WD_REPEATS_REGION domain-containing protein (orf19.11873) in Candida albicans

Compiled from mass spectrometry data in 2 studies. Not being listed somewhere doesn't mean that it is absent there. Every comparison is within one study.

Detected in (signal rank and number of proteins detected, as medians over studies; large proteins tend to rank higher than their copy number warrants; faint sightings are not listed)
* cultured cells — rank 560 of 3300 (1 study)
* bone marrow-derived macrophages (Mus musculus with Candida albicans) — rank 2600 of 9300 (1 study)

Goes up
* Lee medium vs YNB minimal medium, in Candida albicans SC5314 cells: 2× (n=4)